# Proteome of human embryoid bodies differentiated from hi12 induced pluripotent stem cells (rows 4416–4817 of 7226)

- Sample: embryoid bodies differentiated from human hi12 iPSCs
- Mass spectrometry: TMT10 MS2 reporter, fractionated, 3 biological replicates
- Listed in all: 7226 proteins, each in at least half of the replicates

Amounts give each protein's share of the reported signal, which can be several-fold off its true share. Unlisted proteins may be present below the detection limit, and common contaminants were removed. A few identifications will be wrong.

rank	gene name	abundance (ppm)
4416	ZFAND6	44
4417	TTF1	44
4418	COL26A1	44
4419	IFT172	43
4420	MAP1LC3B/MAP1LC3B2	43
4421	ABHD17B	43
4422	TAF10	43
4423	CASP7	43
4424	SYNE3	43
4425	ARF6	43
4426	FAM76B	43
4427	CRLF3	43
4428	PDZRN3	43
4429	ARFGEF2	43
4430	TAF7	43
4431	VPS53	43
4432	GLI2	43
4433	AKAP11	43
4434	MB21D2	43
4435	EIF3K	43
4436	METTL26	43
4437	NDUFB11	43
4438	GPX8	43
4439	AAR2	43
4440	NECAP1	43
4441	STX8	43
4442	MARK2	43
4443	DBR1	43
4444	RLIM	43
4445	STRN3	43
4446	NBR1	43
4447	PCNT	43
4448	ENOSF1	43
4449	ODF2	43
4450	HEATR5A	43
4451	NUBP1	43
4452	ACAD11	43
4453	B3GAT3	43
4454	GMIP	43
4455	SH3BGRL2	43
4456	USF1	43
4457	DMAC2	43
4458	CIZ1	43
4459	VPS41	43
4460	H2BC13	43
4461	MTERF3	43
4462	ATP5MC3/ATP5MC1/ATP5MC2	43
4463	EMSY	43
4464	ZDHHC17	43
4465	ANAPC2	43
4466	N4BP3	43
4467	MORC3	43
4468	SNCG	43
4469	CHN1	43
4470	AJUBA	43
4471	COMMD4	43
4472	ARMC1	43
4473	LRATD2	42
4474	CMBL	42
4475	DCTN5	42
4476	ZBTB33	42
4477	CEP83	42
4478	CYP20A1	42
4479	TTC21B	42
4480	ZWILCH	42
4481	CDC37L1	42
4482	RNF169	42
4483	PGGT1B	42
4484	COG7	42
4485	EPB41L1	42
4486	ARHGAP11A	42
4487	PFKFB2	42
4488	MMAB	42
4489	SH3D19	42
4490	POU2F1	42
4491	VWA8	42
4492	SF3B4	42
4493	YES1	42
4494	DGCR8	42
4495	ABHD6	42
4496	TRNAU1AP	42
4497	ARL6IP5	42
4498	BOLA2	42
4499	CA3	42
4500	NSL1	42
4501	ESPL1	42
4502	NFKB1	42
4503	EFNB2	42
4504	INTS12	42
4505	FKBPL	42
4506	NIP7	42
4507	CEP76	42
4508	SLC4A2	42
4509	ACYP1	42
4510	LLPH	42
4511	MACROD1	42
4512	HSDL1	42
4513	FASTKD2	42
4514	FAM120B	42
4515	ZCCHC9	42
4516	RNF14	42
4517	GUF1	42
4518	NCK2	41
4519	MIF	41
4520	PRR14L	41
4521	VANGL2	41
4522	ZNRF2	41
4523	FAT4	41
4524	JPT1	41
4525	PRMT9	41
4526	SCCPDH	41
4527	PASK	41
4528	SEMA7A	41
4529	TOR1A	41
4530	FBXO11	41
4531	R3HDM1	41
4532	UBASH3B	41
4533	ZIC5	41
4534	MTIF2	41
4535	POLR3E	41
4536	MINDY3	41
4537	UFSP2	41
4538	RAP1GAP2	41
4539	ARHGEF17	41
4540	LMAN2L	41
4541	VPS26B	41
4542	FRMD4A	41
4543	HRAS	41
4544	CSNK1G1/CSNK1G3	41
4545	MGST1	41
4546	VAMP5	41
4547	PDZD11	41
4548	VPS26C	41
4549	FLCN	41
4550	ICE2	41
4551	CDK4	41
4552	RIOX2	41
4553	ME3	41
4554	CAPG	41
4555	NKAP	41
4556	SAMD1	41
4557	PIP4P1	41
4558	RXRB	41
4559	ZWINT	41
4560	NAT14	41
4561	PHAF1	41
4562	TMED7	41
4563	POMK	41
4564	MGAT1	41
4565	ELMOD2	41
4566	SDF2L1	41
4567	CDCA5	41
4568	ZNF3	41
4569	TOMM20	41
4570	DYM	41
4571	SMAP2	41
4572	GNAQ	41
4573	BRAF	41
4574	ZKSCAN1	41
4575	COMMD9	41
4576	SS18	41
4577	PYGM	41
4578	FAM98A	41
4579	TWF1	40
4580	EIPR1	40
4581	WDR53	40
4582	ZYG11B	40
4583	ALG9	40
4584	SIL1	40
4585	UBLCP1	40
4586	QTRT1	40
4587	UBE2E3/UBE2E2	40
4588	PPP6R1	40
4589	GNAO1	40
4590	VPS28	40
4591	BLVRB	40
4592	PDCD2L	40
4593	RCOR1	40
4594	MRPL16	40
4595	JADE1	40
4596	COG3	40
4597	MAOA	40
4598	RALB	40
4599	CD320	40
4600	HLA-A	40
4601	ARPC5L	40
4602	JMY	40
4603	ARPC1A	40
4604	UBL7	40
4605	PEX5	40
4606	NIPSNAP3A/NIPSNAP3B	40
4607	OXA1L	40
4608	RHBDF2	40
4609	TGFBRAP1	40
4610	ARID4A	40
4611	NOL4L/NOL4	40
4612	QPCTL	40
4613	COQ6	40
4614	TRO	40
4615	CARMIL2	40
4616	POLG	40
4617	STEEP1	40
4618	LHPP	40
4619	MYL3/MYL1	40
4620	COX5A	40
4621	WDR81	40
4622	DDR1	40
4623	PPCS	40
4624	ETHE1	40
4625	ITPR2	40
4626	RCHY1	40
4627	UBE2T	40
4628	ABCB7	40
4629	RASAL2	40
4630	ACP2	40
4631	UBE3C	40
4632	COMT	40
4633	MSRA	40
4634	SCLY	40
4635	ASAP2	40
4636	RETSAT	39
4637	SCO2	39
4638	CETN3	39
4639	EHBP1L1	39
4640	YIPF5	39
4641	DDX31	39
4642	ESRP2	39
4643	ARL4C	39
4644	PAXX	39
4645	CAMK2G	39
4646	PFKFB3	39
4647	PARP14	39
4648	ANO6	39
4649	LYPLAL1	39
4650	NUDT4	39
4651	UFM1	39
4652	ING1	39
4653	ACOT13	39
4654	HDAC4	39
4655	SSU72	39
4656	PET100	39
4657	EPDR1	39
4658	POFUT1	39
4659	PRMT6	39
4660	PCGF6	39
4661	PRDM2	39
4662	SLC12A7	39
4663	MRPS10	39
4664	TOMM5	39
4665	NDUFAF3	39
4666	TRIM65	39
4667	SLC38A1	39
4668	ADPGK	39
4669	CAPN5	39
4670	ABCD1	39
4671	MRPL19	39
4672	MARF1	39
4673	CD151	39
4674	AP4S1	39
4675	SLC38A9	39
4676	RCOR3	39
4677	LYRM2	39
4678	PREX1	39
4679	YBX3	39
4680	CDCA8	39
4681	PHLPP1	39
4682	ZSWIM8	38
4683	MIEN1	38
4684	PUS7L	38
4685	TRIM56	38
4686	ANAPC5	38
4687	DCX	38
4688	C6orf89	38
4689	KIAA0319L	38
4690	TTC33	38
4691	LRP10	38
4692	GLIPR2	38
4693	GTPBP6	38
4694	FBXL18	38
4695	ATP11B	38
4696	EMC4	38
4697	PRPF40B	38
4698	NFASC	38
4699	COX7C	38
4700	GPAA1	38
4701	ZNF655	38
4702	ZNF770	38
4703	LNPK	38
4704	ANKRD28	38
4705	ALG2	38
4706	TASOR	38
4707	PLEKHM2	38
4708	C19orf25	38
4709	TERF1	38
4710	MAPK12	38
4711	PRKAG1	38
4712	NFATC4	38
4713	PAFAH1B2	38
4714	THOC6	38
4715	MEN1	38
4716	GRIP1	38
4717	PTPRK	38
4718	POLR3H	38
4719	C15orf40	38
4720	POLE3	38
4721	CACTIN	38
4722	EHD3	38
4723	BLOC1S1	38
4724	FUT11	38
4725	INTS8	38
4726	BORCS7	38
4727	MAVS	38
4728	DDA1	38
4729	SLC12A2	38
4730	KRIT1	38
4731	TTI1	38
4732	MRS2	38
4733	EVI5	37
4734	TFAP4	37
4735	VPS39	37
4736	MTARC1	37
4737	PEX11B	37
4738	PIK3R1	37
4739	CDK5	37
4740	ZC4H2	37
4741	GAB2	37
4742	TMEM131L	37
4743	HPS3	37
4744	PAX6	37
4745	ZEB1	37
4746	SYNGR2	37
4747	TUBA1B	37
4748	RNASEH1	37
4749	PREB	37
4750	PBK	37
4751	SERF1A	37
4752	NPAT	37
4753	FMNL3	37
4754	SLFN5	37
4755	MGAT5	37
4756	SIRPA	37
4757	DHODH	37
4758	TNIP1	37
4759	MFF	37
4760	MLLT10	37
4761	WNT3	37
4762	ZCCHC4	37
4763	FAM162A	37
4764	NID2	37
4765	TTI2	37
4766	CBFA2T2	37
4767	CHST14	37
4768	PLAT	37
4769	IGSF3	37
4770	TRIM27	37
4771	LNPEP	37
4772	ITGA7	37
4773	TSSC4	37
4774	POLI	37
4775	VARS2	37
4776	EMILIN2	37
4777	DGLUCY	37
4778	PNO1	37
4779	TBC1D17	36
4780	BICRA	36
4781	POMP	36
4782	EEFSEC	36
4783	CEP78	36
4784	CRYAB	36
4785	CDK5RAP1	36
4786	ZNF207	36
4787	DDX49	36
4788	VSNL1	36
4789	CARNMT1	36
4790	NAGA	36
4791	SERPINB1	36
4792	SEMA4C	36
4793	EPHA1	36
4794	TXNRD2	36
4795	SGF29	36
4796	SSR3	36
4797	FAM8A1	36
4798	ZFYVE19	36
4799	TCEA2	36
4800	RMND5A	36
4801	MRPL40	36
4802	PLXDC2	36
4803	CYB5A	36
4804	GNG2	36
4805	DNTTIP1	36
4806	RNF138	36
4807	FBXO21	36
4808	STIM2	36
4809	PARD6B	36
4810	EXO1	36
4811	MRPL34	36
4812	NDUFS6	36
4813	FKRP	36
4814	NEK6	36
4815	SELENOK	36
4816	SERINC1	36
4817	RREB1	36